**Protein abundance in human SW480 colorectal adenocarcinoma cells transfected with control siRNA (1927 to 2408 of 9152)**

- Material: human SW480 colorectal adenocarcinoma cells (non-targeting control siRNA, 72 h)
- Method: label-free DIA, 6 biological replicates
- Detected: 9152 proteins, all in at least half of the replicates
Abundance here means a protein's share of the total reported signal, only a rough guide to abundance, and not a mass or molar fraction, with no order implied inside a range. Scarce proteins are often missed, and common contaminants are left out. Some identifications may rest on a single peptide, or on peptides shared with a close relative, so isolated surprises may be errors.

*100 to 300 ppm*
Gene name,Protein name
ABI2,Abl interactor 2
ANAPC7,Anaphase-promoting complex subunit 7
ARL6IP4,ADP-ribosylation factor-like protein 6-interacting protein 4
ATP5F1E/ATP5F1EP2,"ATP synthase F(1) complex subunit epsilon, mitochondrial"
ATP5PF,"ATP synthase peripheral stalk subunit F6, mitochondrial"
CAT,Catalase
EXOSC4,Exosome complex component RRP41
EXOSC7,Exosome complex component RRP42
KLC2,Kinesin light chain 2
LAS1L,Ribosomal biogenesis protein LAS1L
LGALS3BP,Galectin-3-binding protein
LIG1,DNA ligase 1
M6PR,Cation-dependent mannose-6-phosphate receptor
MACROD1,ADP-ribose glycohydrolase MACROD1
MEMO1,Protein MEMO1
METAP2,Methionine aminopeptidase 2
NFU1,"NFU1 iron-sulfur cluster scaffold homolog, mitochondrial"
NUDCD1,NudC domain-containing protein 1
PAXBP1,PAX3- and PAX7-binding protein 1
PHLDB1,Pleckstrin homology-like domain family B member 1
POLR1C,DNA-directed RNA polymerases I and III subunit RPAC1
PRKAR2A,cAMP-dependent protein kinase type II-alpha regulatory subunit
PTGR1,Prostaglandin reductase 1
PTPN11,Tyrosine-protein phosphatase non-receptor type 11
RACGAP1,Rac GTPase-activating protein 1
RBX1,E3 ubiquitin-protein ligase RBX1
RRS1,Ribosome biogenesis regulatory protein homolog
TMEM214,Transmembrane protein 214
USP6NL,USP6 N-terminal-like protein

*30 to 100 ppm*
Gene,Protein
AACS,Acetoacetyl-CoA synthetase
AASS,"Alpha-aminoadipic semialdehyde synthase, mitochondrial"
ABCB7,"Iron-sulfur clusters transporter ABCB7, mitochondrial"
ABCD3,ATP-binding cassette sub-family D member 3
ABCF3,ATP-binding cassette sub-family F member 3
ABLIM1,Actin-binding LIM protein 1
ACAA1,"3-ketoacyl-CoA thiolase, peroxisomal"
ACADSB,"Short/branched chain specific acyl-CoA dehydrogenase, mitochondrial"
ACIN1,Apoptotic chromatin condensation inducer in the nucleus
ACOX1,Peroxisomal acyl-coenzyme A oxidase 1
ADI1,Acireductone dioxygenase
ADISSP,Adipose-secreted signaling protein
ADNP,Activity-dependent neuroprotector homeobox protein
AFDN,Afadin
AFG2B,ATPase family gene 2 protein homolog B
AGL,Glycogen debranching enzyme
AIF1L,Allograft inflammatory factor 1-like
ALDH4A1,"Delta-1-pyrroline-5-carboxylate dehydrogenase, mitochondrial"
ALMS1,Centrosome-associated protein ALMS1
AMFR,E3 ubiquitin-protein ligase AMFR
AP1G2,AP-1 complex subunit gamma-like 2
AP1S1,AP-1 complex subunit sigma-1A
AP2A2,AP-2 complex subunit alpha-2
AP5B1,AP-5 complex subunit beta-1
APOBEC3G,DNA dC->dU-editing enzyme APOBEC-3G
AQR,RNA helicase aquarius
ARF5,ADP-ribosylation factor 5
ARHGEF2,Rho guanine nucleotide exchange factor 2
ARHGEF5,Rho guanine nucleotide exchange factor 5
ARMC1,Armadillo repeat-containing protein 1
ASPH,Aspartyl/asparaginyl beta-hydroxylase
ATAD3B,ATPase family AAA domain-containing protein 3B
ATF1,Cyclic AMP-dependent transcription factor ATF-1
ATG3,Ubiquitin-like-conjugating enzyme ATG3
ATP5IF1,"ATPase inhibitor, mitochondrial"
ATP6V1C1,V-type proton ATPase subunit C 1
BACC1,BPTF-associated chromatin complex component 1
BAIAP2,BAR/IMD domain-containing adapter protein 2
BCAS2,Pre-mRNA-splicing factor SPF27
BLM,RecQ-like DNA helicase BLM
BTAF1,TATA-binding protein-associated factor 172
BTBD10,BTB/POZ domain-containing protein 10
BUB1B,Mitotic checkpoint serine/threonine-protein kinase BUB1 beta
BUD23,18S rRNA (guanine-N(7))-methyltransferase
C11orf98,Uncharacterized protein C11orf98
CALD1,Caldesmon
CARS2,"Probable cysteine--tRNA ligase, mitochondrial"
CASP8,Caspase-8
CAVIN1,Caveolae-associated protein 1
CBFB,Core-binding factor subunit beta
CBL,E3 ubiquitin-protein ligase CBL
CCDC12,Coiled-coil domain-containing protein 12
CCDC124,Coiled-coil domain-containing protein 124
CCDC86,Coiled-coil domain-containing protein 86
CCNK,Cyclin-K
CCS,Copper chaperone for superoxide dismutase
CD109,CD109 antigen
CD46,Membrane cofactor protein
CDH1,Cadherin-1
CDIPT,CDP-diacylglycerol--inositol 3-phosphatidyltransferase
CDK13,Cyclin-dependent kinase 13
CDK8,Cyclin-dependent kinase 8
CENPV,Centromere protein V
CEP83,Centrosomal protein of 83 kDa
CERS2,Ceramide synthase 2
CGGBP1,CGG triplet repeat-binding protein 1
CHD1,Chromodomain-helicase-DNA-binding protein 1
CHD3,Chromodomain-helicase-DNA-binding protein 3
CHERP,Calcium homeostasis endoplasmic reticulum protein
CHMP1A,Charged multivesicular body protein 1a
CIAO1,Probable cytosolic iron-sulfur protein assembly protein CIAO1
CIAO2B,Cytosolic iron-sulfur assembly component 2B
CIT,Citron Rho-interacting kinase
CKAP4,Cytoskeleton-associated protein 4
CLASP1,CLIP-associating protein 1
CLDN3,Claudin-3
CLNS1A,Methylosome subunit pICln
CLPTM1,Putative lipid scramblase CLPTM1
COA3,"Cytochrome c oxidase assembly factor 3 homolog, mitochondrial"
COIL,Coilin
COLGALT1,Procollagen galactosyltransferase 1
COPS3,COP9 signalosome complex subunit 3
COPS4,COP9 signalosome complex subunit 4
COX17,Cytochrome c oxidase copper chaperone
COX20,"Cytochrome c oxidase assembly protein COX20, mitochondrial"
CPSF1,Cleavage and polyadenylation specificity factor subunit 1
CRAT,Carnitine O-acetyltransferase
CSRP2,Cysteine and glycine-rich protein 2
CST1,Cystatin-SN
CST3,Cystatin-C
CSTF2T,Cleavage stimulation factor subunit 2 tau variant
CUL1,Cullin-1
CUL3,Cullin-3
CUL7,Cullin-7
CWC15,Spliceosome-associated protein CWC15 homolog
CXADR,Coxsackievirus and adenovirus receptor
CYP27A1,"Sterol 26-hydroxylase, mitochondrial"
CYTH2,Cytohesin-2
CZIB,CXXC motif containing zinc binding protein
DCAF7,DDB1- and CUL4-associated factor 7
DCTN3,Dynactin subunit 3
DDB2,DNA damage-binding protein 2
DDX41,Probable ATP-dependent RNA helicase DDX41
DDX52,Probable ATP-dependent RNA helicase DDX52
DDX56,Probable ATP-dependent RNA helicase DDX56
DFFA,DNA fragmentation factor subunit alpha
DHPS,Deoxyhypusine synthase
DHX16,Pre-mRNA-splicing factor ATP-dependent RNA helicase DHX16
DHX37,Probable ATP-dependent RNA helicase DHX37
DHX8,ATP-dependent RNA helicase DHX8
DIABLO,Diablo IAP-binding mitochondrial protein
DIDO1,Death-inducer obliterator 1
DIS3,Exosome complex exonuclease RRP44
DLGAP5,Disks large-associated protein 5
DNAJC11,DnaJ homolog subfamily C member 11
DRG2,Developmentally-regulated GTP-binding protein 2
DUSP3,Dual specificity protein phosphatase 3
EGFR,Epidermal growth factor receptor
EIF1,Eukaryotic translation initiation factor 1
EIF2B1,Translation initiation factor eIF2B subunit alpha
EIF2B4,Translation initiation factor eIF2B subunit delta
ELP1,Elongator complex protein 1
ENOPH1,Enolase-phosphatase E1
ENSA,Alpha-endosulfine
EPHB3,Ephrin type-B receptor 3
EPS15L1,Epidermal growth factor receptor substrate 15-like 1
ERAL1,"GTPase Era, mitochondrial"
ERAP1,Endoplasmic reticulum aminopeptidase 1
ERLIN1,Erlin-1
ERLIN2,Erlin-2
ESF1,ESF1 homolog
ESPL1,Separin
EXOSC2,Exosome complex component RRP4
EXOSC6,Exosome complex component MTR3
FAM83D,Protein FAM83D
FAM98A,Protein FAM98A
FKBP10,Peptidyl-prolyl cis-trans isomerase FKBP10
FKBP5,Peptidyl-prolyl cis-trans isomerase FKBP5
FN3KRP,Ketosamine-3-kinase
FNTA,Protein farnesyltransferase/geranylgeranyltransferase type-1 subunit alpha
FOXK1,Forkhead box protein K1
FRG1,Protein FRG1
GATD3,"Glutamine amidotransferase-like class 1 domain-containing protein 3, mitochondrial"
GCC1,GRIP and coiled-coil domain-containing protein 1
GCLC,Glutamate--cysteine ligase catalytic subunit
GEMIN4,Gem-associated protein 4
GMDS,"GDP-mannose 4,6 dehydratase"
GMPPB,Mannose-1-phosphate guanylyltransferase catalytic subunit beta
GNA11,Guanine nucleotide-binding protein subunit alpha-11
GNE,Bifunctional UDP-N-acetylglucosamine 2-epimerase/N-acetylmannosamine kinase
GNL3L,Guanine nucleotide-binding protein-like 3-like protein
GOLPH3L,Golgi phosphoprotein 3-like
GPALPP1,GPALPP motifs-containing protein 1
GSDMD,Gasdermin-D
GTF2IRD2,General transcription factor II-I repeat domain-containing protein 2A
GUSB,Beta-glucuronidase
H1-10,Histone H1.10
HAGH,"Hydroxyacylglutathione hydrolase, mitochondrial"
HAT1,Histone acetyltransferase type B catalytic subunit
HEBP1,Heme-binding protein 1
HGS,Hepatocyte growth factor-regulated tyrosine kinase substrate
HIP1,Huntingtin-interacting protein 1
HMGCS1,"Hydroxymethylglutaryl-CoA synthase, cytoplasmic"
HMMR,Hyaluronan mediated motility receptor
HPDL,4-hydroxyphenylpyruvate dioxygenase-like protein
HSPA14,Heat shock 70 kDa protein 14
HTRA2,"Serine protease HTRA2, mitochondrial"
IFITM2,Interferon-induced transmembrane protein 2
IMP4,U3 small nucleolar ribonucleoprotein protein IMP4
INTS11,Integrator complex subunit 11
IRF2BP2,Interferon regulatory factor 2-binding protein 2
IRGQ,Immunity-related GTPase family Q protein
ISOC2,Isochorismatase domain-containing protein 2
IST1,IST1 homolog
ITCH,E3 ubiquitin-protein ligase Itchy homolog
ITGAV,Integrin alpha-V
ITPA,Inosine triphosphate pyrophosphatase
ITPR2,"Inositol 1,4,5-trisphosphate-gated calcium channel ITPR2"
IVD,"Isovaleryl-CoA dehydrogenase, mitochondrial"
KDM2A,Lysine-specific demethylase 2A
KDM3B,Lysine-specific demethylase 3B
KIF11,Kinesin-like protein KIF11
KIF23,Kinesin-like protein KIF23
KLC4,Kinesin light chain 4
KPNA5,Importin subunit alpha-6
L2HGDH,"L-2-hydroxyglutarate dehydrogenase, mitochondrial"
LAMTOR1,Ragulator complex protein LAMTOR1
LAMTOR5,Ragulator complex protein LAMTOR5
LARP4,La-related protein 4
LIMS1,LIM and senescent cell antigen-like-containing domain protein 1
LMO7,LIM domain only protein 7
LRCH1,Leucine-rich repeat and calponin homology domain-containing protein 1
LRRC40,Leucine-rich repeat-containing protein 40
LRRC57,Leucine-rich repeat-containing protein 57
LSM14A,Protein LSM14 homolog A
LSM7,U6 snRNA-associated Sm-like protein LSm7
LSM8,U6 snRNA-associated Sm-like protein LSm8
LSR,Lipolysis-stimulated lipoprotein receptor
LTN1,E3 ubiquitin-protein ligase listerin
LUC7L,Putative RNA-binding protein Luc7-like 1
LYAR,Cell growth-regulating nucleolar protein
LYN,Tyrosine-protein kinase Lyn
MAP2K2,Dual specificity mitogen-activated protein kinase kinase 2
MAP2K3,Dual specificity mitogen-activated protein kinase kinase 3
MAP3K20,Mitogen-activated protein kinase kinase kinase 20
MAP4K4,Mitogen-activated protein kinase kinase kinase kinase 4
MARCKSL1,MARCKS-related protein
MARK2,Serine/threonine-protein kinase MARK2
MBNL1,Muscleblind-like protein 1
MCCC1,"Methylcrotonoyl-CoA carboxylase subunit alpha, mitochondrial"
MDN1,Midasin
ME1,NADP-dependent malic enzyme
METAP1,Methionine aminopeptidase 1
METTL1,tRNA (guanine-N(7)-)-methyltransferase
MIEN1,Migration and invasion enhancer 1
MPHOSPH8,M-phase phosphoprotein 8
MRM3,"rRNA methyltransferase 3, mitochondrial"
MRPL11,Large ribosomal subunit protein uL11m
MRPL13,Large ribosomal subunit protein uL13m
MRPL15,Large ribosomal subunit protein uL15m
MRPL22,Large ribosomal subunit protein uL22m
MRPL23,Large ribosomal subunit protein uL23m
MRPL39,Large ribosomal subunit protein mL39
MRPL46,Large ribosomal subunit protein mL46
MRPL58,Large ribosomal subunit protein mL62
MRPS18A,Large ribosomal subunit protein mL66
MRPS26,Small ribosomal subunit protein mS26
MT-ATP6,ATP synthase F(0) complex subunit a
MTAP,S-methyl-5'-thioadenosine phosphorylase
MTHFR,Methylenetetrahydrofolate reductase (NADPH)
MVD,Diphosphomevalonate decarboxylase
MYCBP2,E3 ubiquitin-protein ligase MYCBP2
MYD88,Myeloid differentiation primary response protein MyD88
MYO6,Unconventional myosin-VI
NCAPG,Condensin complex subunit 3
NCK1,SH2/SH3 adapter protein NCK1
NCLN,BOS complex subunit NCLN
NCOR1,Nuclear receptor corepressor 1
NDRG1,Protein NDRG1
NDUFA11,NADH dehydrogenase [ubiquinone] 1 alpha subcomplex subunit 11
NDUFA6,NADH dehydrogenase [ubiquinone] 1 alpha subcomplex subunit 6
NDUFA7,NADH dehydrogenase [ubiquinone] 1 alpha subcomplex subunit 7
NDUFB3,NADH dehydrogenase [ubiquinone] 1 beta subcomplex subunit 3
NDUFC2,NADH dehydrogenase [ubiquinone] 1 subunit C2
NECAP1,Adaptin ear-binding coat-associated protein 1
NEK9,Serine/threonine-protein kinase Nek9
NELFCD,Negative elongation factor C/D
NFATC2,"Nuclear factor of activated T-cells, cytoplasmic 2"
NHP2,H/ACA ribonucleoprotein complex subunit 2
NIF3L1,NIF3-like protein 1
NIT2,Omega-amidase NIT2
NKRF,NF-kappa-B-repressing factor
NNT,"NAD(P) transhydrogenase, mitochondrial"
NOB1,RNA-binding protein NOB1
NOC4L,Nucleolar complex protein 4 homolog
NOL11,Nucleolar protein 11
NOL6,Nucleolar protein 6
NOMO2,BOS complex subunit NOMO2
NPM3,Nucleoplasmin-3
NUCB2,Nucleobindin-2
NUP160,Nuclear pore complex protein Nup160
NUP188,Nucleoporin NUP188
NUP43,Nucleoporin Nup43
NUP62,Nuclear pore glycoprotein p62
NUP85,Nuclear pore complex protein Nup85
NXN,Nucleoredoxin
OCIAD1,OCIA domain-containing protein 1
OGT,UDP-N-acetylglucosamine--peptide N-acetylglucosaminyltransferase 110 kDa subunit
ORC2,Origin recognition complex subunit 2
ORC4,Origin recognition complex subunit 4
OSBPL10,Oxysterol-binding protein-related protein 10
OSBPL11,Oxysterol-binding protein-related protein 11
OXCT1,"Succinyl-CoA:3-ketoacid coenzyme A transferase 1, mitochondrial"
PAIP2,Polyadenylate-binding protein-interacting protein 2
PAM16,Mitochondrial import inner membrane translocase subunit TIM16
PAPOLA,Poly(A) polymerase alpha
PAWR,PRKC apoptosis WT1 regulator protein
PBK,Lymphokine-activated killer T-cell-originated protein kinase
PC,"Pyruvate carboxylase, mitochondrial"
PCM1,Pericentriolar material 1 protein
PCYT2,Ethanolamine-phosphate cytidylyltransferase
PDCD11,Protein RRP5 homolog
PDCL3,Phosducin-like protein 3
PDE12,"2',5'-phosphodiesterase 12"
PDS5A,Sister chromatid cohesion protein PDS5 homolog A
PGP,Glycerol-3-phosphate phosphatase
PHAX,Phosphorylated adapter RNA export protein
PI4KA,Phosphatidylinositol 4-kinase alpha
PIH1D1,PIH1 domain-containing protein 1
PIR,Pirin
PLAA,Phospholipase A-2-activating protein
PLBD2,Putative phospholipase B-like 2
PLCB3,"1-phosphatidylinositol 4,5-bisphosphate phosphodiesterase beta-3"
PLRG1,Pleiotropic regulator 1
PM20D2,Xaa-Arg dipeptidase
PMM2,Phosphomannomutase 2
PNO1,RNA-binding protein PNO1
POLD3,DNA polymerase delta subunit 3
POLR2K,"DNA-directed RNA polymerases I, II, and III subunit RPABC4"
POLR3D,DNA-directed RNA polymerase III subunit RPC4
PON2,Serum paraoxonase/arylesterase 2
PPAN,Suppressor of SWI4 1 homolog
PPIE,Peptidyl-prolyl cis-trans isomerase E
PPIL1,Peptidyl-prolyl cis-trans isomerase-like 1
PPP1R13L,RelA-associated inhibitor
PPP1R14B,Protein phosphatase 1 regulatory subunit 14B
PPP4R1,Serine/threonine-protein phosphatase 4 regulatory subunit 1
PPP4R3A,Serine/threonine-protein phosphatase 4 regulatory subunit 3A
PPP6C,Serine/threonine-protein phosphatase 6 catalytic subunit
PRKACB,cAMP-dependent protein kinase catalytic subunit beta
PRKCD,Protein kinase C delta type
PRPF38B,Pre-mRNA-splicing factor 38B
PRPSAP2,Phosphoribosyl pyrophosphate synthase-associated protein 2
PRRC2C,Protein PRRC2C
PSMB8,Proteasome subunit beta type-8
PSMB9,Proteasome subunit beta type-9
PTGES2,Prostaglandin E synthase 2
PURB,Transcriptional regulator protein Pur-beta
PUS1,Pseudouridylate synthase 1 homolog
QNG1,Queuosine 5'-phosphate N-glycosylase/hydrolase
QTRT1,Queuine tRNA-ribosyltransferase catalytic subunit 1
RAB21,Ras-related protein Rab-21
RAB35,Ras-related protein Rab-35
RAB3D,Ras-related protein Rab-3D
RAB5B,Ras-related protein Rab-5B
RABGGTA,Geranylgeranyl transferase type-2 subunit alpha
RAD21,Double-strand-break repair protein rad21 homolog
RAD50,DNA repair protein RAD50
RAD51C,DNA repair protein RAD51 homolog 3
RBM10,RNA-binding protein 10
RBM12,RNA-binding protein 12
RBM17,Splicing factor 45
RHOG,Rho-related GTP-binding protein RhoG
RHOT1,Mitochondrial Rho GTPase 1
RIF1,Telomere-associated protein RIF1
RNFT1,E3 ubiquitin-protein ligase RNFT1
RNMT,mRNA cap guanine-N(7) methyltransferase
RO60,RNA-binding protein RO60
ROMO1,Reactive oxygen species modulator 1
RP2,Protein XRP2
RPE,Ribulose-phosphate 3-epimerase
RPF2,Ribosome production factor 2 homolog
RPL7L1,Ribosomal protein uL30-like
RPS6KA5,Ribosomal protein S6 kinase alpha-5
RRAGB,Ras-related GTP-binding protein B
RRBP1,Ribosome-binding protein 1
RRP15,RRP15-like protein
RTCA,RNA 3'-terminal phosphate cyclase
RTF1,RNA polymerase-associated protein RTF1 homolog
RTKN,Rhotekin
SAFB2,Scaffold attachment factor B2
SAP30BP,SAP30-binding protein
SART3,"Spliceosome associated factor 3, U4/U6 recycling protein"
SCARB1,Scavenger receptor class B member 1
SCCPDH,Saccharopine dehydrogenase-like oxidoreductase
SCD,Stearoyl-CoA desaturase
SCRIB,Protein scribble homolog
SCYL1,N-terminal kinase-like protein
SDC4,Syndecan-4
SEC23B,Protein transport protein Sec23B
SEC23IP,SEC23-interacting protein
SEPHS1,"Selenide, water dikinase 1"
SEPTIN10,Septin-10
SETD3,Actin-histidine N-methyltransferase
SF3A2,Splicing factor 3A subunit 2
SH3GL1,Endophilin-A2
SH3GLB2,Endophilin-B2
SLC16A1,Monocarboxylate transporter 1
SLC35B2,Adenosine 3'-phospho 5'-phosphosulfate transporter 1
SLFN5,Schlafen family member 5
SMAD1,Mothers against decapentaplegic homolog 1
SMARCA1,SWI/SNF-related matrix-associated actin-dependent regulator of chromatin subfamily A member 1
SMARCA4,SWI/SNF-related matrix-associated actin-dependent regulator of chromatin subfamily A member 4
SMC3,Structural maintenance of chromosomes protein 3
SMNDC1,Survival of motor neuron-related-splicing factor 30
SNAP23,Synaptosomal-associated protein 23
SNAP29,Synaptosomal-associated protein 29
SNTB2,Beta-2-syntrophin
SOD2,"Superoxide dismutase [Mn], mitochondrial"
SOX9,Transcription factor SOX-9
SPINT2,Kunitz-type protease inhibitor 2
SPOUT1,28S rRNA (uridine-N(3))-methyltransferase
SPRYD4,SPRY domain-containing protein 4
SRP72,Signal recognition particle subunit SRP72
SRRM1,Serine/arginine repetitive matrix protein 1
STAG2,Cohesin subunit SA-2
STRBP,Spermatid perinuclear RNA-binding protein
STUB1,E3 ubiquitin-protein ligase CHIP
STX7,Syntaxin-7
STXBP2,Syntaxin-binding protein 2
SUPT4H1,Transcription elongation factor SPT4
SUPT5H,Transcription elongation factor SPT5
SUPT6H,Transcription elongation factor SPT6
SYNE3,Nesprin-3
TBL1X,F-box-like/WD repeat-containing protein TBL1X
TBL2,Transducin beta-like protein 2
TBL3,Transducin beta-like protein 3
TFB1M,"Dimethyladenosine transferase 1, mitochondrial"
THOC1,THO complex subunit 1
THOC3,THO complex subunit 3
TIPRL,TIP41-like protein
TMED5,Transmembrane emp24 domain-containing protein 5
TMEM167A,Protein kish-A
TNS3,Tensin-3
TOR1AIP2,Torsin-1A-interacting protein 2
TPX2,Targeting protein for Xklp2
TRAPPC1,Trafficking protein particle complex subunit 1
TRIM16,Tripartite motif-containing protein 16
TRIM47,E3 ubiquitin-protein ligase TRIM47
TRIP6,Thyroid receptor-interacting protein 6
TRIR,Telomerase RNA component interacting RNase
TRNT1,"CCA tRNA nucleotidyltransferase 1, mitochondrial"
TRRAP,Transformation/transcription domain-associated protein
TSR1,Pre-rRNA-processing protein TSR1 homolog
TST,Thiosulfate sulfurtransferase
TUBB3,Tubulin beta-3 chain
TXLNG,Gamma-taxilin
UBA5,Ubiquitin-like modifier-activating enzyme 5
UBE2E2,Ubiquitin-conjugating enzyme E2 E2
UBE2T,Ubiquitin-conjugating enzyme E2 T
UBFD1,Ubiquitin domain-containing protein UBFD1
UBLCP1,Ubiquitin-like domain-containing CTD phosphatase 1
UBQLN1,Ubiquilin-1
UBXN7,UBX domain-containing protein 7
UCHL5,Ubiquitin carboxyl-terminal hydrolase isozyme L5
UCK2,Uridine-cytidine kinase 2
UFL1,E3 UFM1-protein ligase 1
UQCRH,"Cytochrome b-c1 complex subunit 6, mitochondrial"
UTP15,U3 small nucleolar RNA-associated protein 15 homolog
UTP18,U3 small nucleolar RNA-associated protein 18 homolog
UTP4,U3 small nucleolar RNA-associated protein 4 homolog
VMA21,Vacuolar ATPase assembly integral membrane protein VMA21
WASL,Actin nucleation-promoting factor WASL
WDR11,WD repeat-containing protein 11
WDR12,Ribosome biogenesis protein WDR12
WDR3,WD repeat-containing protein 3
WDR5,WD repeat-containing protein 5
WDR75,WD repeat-containing protein 75
WFS1,Wolframin
WIPF2,WAS/WASL-interacting protein family member 2
WNK2,Serine/threonine-protein kinase WNK2
WSCD2,Sialate:O-sulfotransferase 2
XPOT,Exportin-T
YARS2,"Tyrosine--tRNA ligase, mitochondrial"
YLPM1,YLP motif-containing protein 1
YTHDF3,YTH domain-containing family protein 3
ZC3H11A,Zinc finger CCCH domain-containing protein 11A
ZC3H15,Zinc finger CCCH domain-containing protein 15
ZC3HAV1,Zinc finger CCCH-type antiviral protein 1
ZMPSTE24,CAAX prenyl protease 1 homolog
ZNF185,Zinc finger protein 185
ZNF462,Zinc finger protein 462
ZNF721,Zinc finger protein 721